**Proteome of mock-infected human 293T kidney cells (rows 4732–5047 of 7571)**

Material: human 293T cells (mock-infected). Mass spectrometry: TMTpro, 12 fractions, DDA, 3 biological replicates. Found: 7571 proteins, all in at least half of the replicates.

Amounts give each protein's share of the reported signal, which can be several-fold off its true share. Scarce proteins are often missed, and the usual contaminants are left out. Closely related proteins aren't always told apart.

LRRC20: 11 ppm; DIS3L: 11 ppm; HAUS1: 11 ppm; RWDD1: 11 ppm; GATC: 11 ppm; ACOX3: 11 ppm; SPNS1: 11 ppm; NUDT15: 11 ppm; SFT2D2: 11 ppm; YIF1A: 11 ppm; NAF1: 11 ppm; HSPG2: 11 ppm; BRPF3: 11 ppm; TPST1: 11 ppm; SPTLC3: 11 ppm; RDH10: 11 ppm; KTI12: 11 ppm; PCSK9: 11 ppm; ATP11B: 11 ppm; VIPAS39: 11 ppm; KDM6A: 11 ppm.
ATXN3: 11 ppm; DNMT3A: 11 ppm; CHM: 11 ppm; SULT2A1: 11 ppm; ING5: 11 ppm; USP33: 11 ppm; METTL1: 11 ppm; ITPKA: 11 ppm; OTUD7B: 11 ppm; SPRYD7: 11 ppm; ORC1: 11 ppm; PDCL: 11 ppm; VEZF1: 10 ppm; MOCS1: 10 ppm; CUTA: 10 ppm; NKAP: 10 ppm; ALDH1L1: 10 ppm; FITM2: 10 ppm; KMT2B: 10 ppm; TMED3: 10 ppm; ADA: 10 ppm.
TRIM2: 10 ppm; H6PD: 10 ppm; NTS: 10 ppm; GPATCH1: 10 ppm; POLR3F: 10 ppm; SH2D4A: 10 ppm; USP4: 10 ppm; UCKL1: 10 ppm; ANTXR2: 10 ppm; CDCA5: 10 ppm; OXNAD1: 10 ppm; BICRA: 10 ppm; BUD23: 10 ppm; TSSC4: 10 ppm; CERS1: 10 ppm; CSNK1E: 10 ppm; NIPA2: 10 ppm; INO80C: 10 ppm; CAP2: 10 ppm; YIF1B: 10 ppm; P3H4: 10 ppm.
TAPBP: 10 ppm; DCAF11: 10 ppm; USP30: 10 ppm; ERBB3: 10 ppm; CENPI: 10 ppm; PCBP3: 10 ppm; STXBP1: 10 ppm; EXOC6B: 10 ppm; SH3D19: 10 ppm; LMBRD1: 10 ppm; INPPL1: 10 ppm; APAF1: 10 ppm; TUBG1: 10 ppm; ATG2B: 10 ppm; RAB11A: 10 ppm; INTS11: 10 ppm; ZNHIT2: 10 ppm; TSR3: 10 ppm; PDP1: 10 ppm; CXXC1: 10 ppm; STX6: 10 ppm.
NECTIN3: 10 ppm; PALD1: 10 ppm; FRK: 10 ppm; ATG5: 10 ppm; ADNP2: 10 ppm; CA8: 10 ppm; MT1X: 10 ppm; CCDC25: 10 ppm; ARV1: 10 ppm; CACUL1: 10 ppm; POLR2I: 10 ppm; GPR180: 10 ppm; SLC1A3: 10 ppm; POLR1D: 10 ppm; TIMM8B: 10 ppm; CDAN1: 10 ppm; SLC23A2: 10 ppm; DYRK1A: 10 ppm; RELCH: 10 ppm; FAM8A1: 10 ppm; MIER1: 10 ppm.
PAK1: 10 ppm; DROSHA: 10 ppm; DERL2: 10 ppm; FOXJ3: 9.9 ppm; CTNNA2: 9.9 ppm; ZBTB11: 9.9 ppm; AGRN: 9.9 ppm; SERINC1: 9.9 ppm; EIPR1: 9.9 ppm; CD7: 9.9 ppm; TARBP1: 9.9 ppm; VPS11: 9.9 ppm; TUFT1: 9.9 ppm; HAUS3: 9.9 ppm; TMEM59: 9.9 ppm; ASCC2: 9.9 ppm; DNAJC12: 9.9 ppm; DNA2: 9.8 ppm; GMEB2: 9.8 ppm; NHLRC3: 9.8 ppm; MTMR2: 9.8 ppm.
P3H3: 9.8 ppm; ITGB5: 9.8 ppm; CLN6: 9.8 ppm; ZNF143: 9.8 ppm; WDR73: 9.8 ppm; CIC: 9.7 ppm; IFT122: 9.7 ppm; MPV17L: 9.7 ppm; MVB12A: 9.7 ppm; NFAT5: 9.7 ppm; ZNF706: 9.7 ppm; BLTP2: 9.7 ppm; FYCO1: 9.7 ppm; KIF1C: 9.7 ppm; SLC46A1: 9.7 ppm; OTULINL: 9.7 ppm; MTBP: 9.7 ppm; TOLLIP: 9.7 ppm; GIT2: 9.6 ppm; SSBP3: 9.6 ppm; DOCK1: 9.6 ppm.
ZC3H11B: 9.6 ppm; TMEM131: 9.6 ppm; DHRS3: 9.6 ppm; CDK16: 9.6 ppm; ZDBF2: 9.6 ppm; ITPR3: 9.6 ppm; TP53BP2: 9.6 ppm; PPP1R14B: 9.5 ppm; PDE6D: 9.5 ppm; SKA3: 9.5 ppm; TIMM22: 9.5 ppm; TAF10: 9.5 ppm; PEDS1: 9.5 ppm; RPL36AL: 9.5 ppm; PHRF1: 9.5 ppm; MRPS21: 9.5 ppm; SRR: 9.5 ppm; XYLB: 9.5 ppm; ELL: 9.5 ppm; RIC8B: 9.5 ppm; ENO3: 9.5 ppm.
EML1: 9.5 ppm; SMAD5: 9.4 ppm; SLC12A9: 9.4 ppm; HPS6: 9.4 ppm; PEX13: 9.4 ppm; LETMD1: 9.4 ppm; CAMLG: 9.4 ppm; PHF23: 9.4 ppm; TAP1: 9.4 ppm; MIS18BP1: 9.4 ppm; ADGRG6: 9.4 ppm; NTHL1: 9.4 ppm; SFR1: 9.4 ppm; MRPS14: 9.4 ppm; MTMR14: 9.3 ppm; GRB10: 9.3 ppm; SEC61A2: 9.3 ppm; MINDY3: 9.3 ppm; MGLL: 9.3 ppm; DAPK1: 9.3 ppm; MORC3: 9.3 ppm.
PDK1: 9.3 ppm; CTTNBP2NL: 9.2 ppm; TAPT1: 9.2 ppm; MRPL33: 9.2 ppm; DTX3L: 9.2 ppm; COQ7: 9.2 ppm; PAAF1: 9.2 ppm; TSPYL1: 9.2 ppm; C1orf174: 9.2 ppm; TMX4: 9.2 ppm; HSCB: 9.2 ppm; GRB7: 9.2 ppm; ATG2A: 9.2 ppm; VMP1: 9.2 ppm; CARHSP1: 9.2 ppm; MPC1: 9.1 ppm; SUV39H1: 9.1 ppm; PLEKHA7: 9.1 ppm; STX10: 9.1 ppm; RHOC: 9.1 ppm; DNAJB4: 9.1 ppm.
ARHGEF11: 9.1 ppm; RTN2: 9.1 ppm; DENND10: 9.1 ppm; RAD54L2: 9.1 ppm; ZNF703: 9.1 ppm; PHKA2: 9.1 ppm; ZNF444: 9.1 ppm; TUBA8: 9.1 ppm; PROC: 9.1 ppm; FGFR4: 9.1 ppm; SIPA1L3: 9 ppm; USF1: 9 ppm; PRELID1: 9 ppm; VPS50: 9 ppm; ZNF384: 9 ppm; NDST1: 9 ppm; ZFP36L2: 9 ppm; NFYA: 9 ppm; TYSND1: 9 ppm; AP5Z1: 9 ppm; ERCC5: 9 ppm.
FAM114A1: 9 ppm; SMYD3: 9 ppm; TIMM10: 9 ppm; ENGASE: 9 ppm; IL1RAP: 9 ppm; MAPK9: 9 ppm; USP1: 9 ppm; DPH5: 8.9 ppm; ANKS1A: 8.9 ppm; ABCB8: 8.9 ppm; LRRC8D: 8.9 ppm; NSMCE2: 8.9 ppm; HAUS2: 8.9 ppm; TMEM87A: 8.9 ppm; PCTP: 8.9 ppm; SPG11: 8.9 ppm; RABEPK: 8.9 ppm; LONP2: 8.9 ppm; AIDA: 8.9 ppm; TSEN34: 8.9 ppm; ACTR6: 8.9 ppm.
SIN3B: 8.8 ppm; BIRC2: 8.8 ppm; PROSER2: 8.8 ppm; APOBEC3C: 8.8 ppm; CHKA: 8.8 ppm; ABR: 8.8 ppm; TFCP2: 8.8 ppm; DPP8: 8.8 ppm; LRCH2: 8.8 ppm; GSE1: 8.8 ppm; ANKRD54: 8.8 ppm; LRRC8E: 8.8 ppm; DDX19B: 8.8 ppm; SRXN1: 8.8 ppm; TTI2: 8.8 ppm; GNB1L: 8.8 ppm; CBX4: 8.7 ppm; DCAF5: 8.7 ppm; MALT1: 8.7 ppm; MYORG: 8.7 ppm; PEX1: 8.7 ppm.
JPH1: 8.7 ppm; NKIRAS2: 8.7 ppm; TEX2: 8.7 ppm; RAD51C: 8.7 ppm; HLA-A: 8.7 ppm; TCHP: 8.7 ppm; GLRX: 8.7 ppm; TRIO: 8.6 ppm; TMEM9: 8.6 ppm; SMTN: 8.6 ppm; GGT7: 8.6 ppm; UNG: 8.6 ppm; CDCA7L: 8.6 ppm; TBCC: 8.6 ppm; LGR4: 8.6 ppm; CTNNAL1: 8.6 ppm; OSGEPL1: 8.6 ppm; TGS1: 8.6 ppm; TAF8: 8.6 ppm; SDHAF2: 8.6 ppm; ATM: 8.6 ppm.
NRF1: 8.6 ppm; WDR91: 8.6 ppm; RRAGC: 8.6 ppm; C1orf52: 8.6 ppm; ACP6: 8.6 ppm; HSP90AA2P: 8.6 ppm; ALG13: 8.6 ppm; SCLY: 8.6 ppm; ZFYVE19: 8.5 ppm; LENG8: 8.5 ppm; ATP9A: 8.5 ppm; HLCS: 8.5 ppm; DHX35: 8.5 ppm; GOLGA1: 8.5 ppm; PEAK1: 8.5 ppm; VCPIP1: 8.5 ppm; FLYWCH2: 8.5 ppm; NEDD4: 8.5 ppm; TMEM63A: 8.5 ppm; PLA2G15: 8.5 ppm; PARS2: 8.5 ppm.
AGXT2: 8.4 ppm.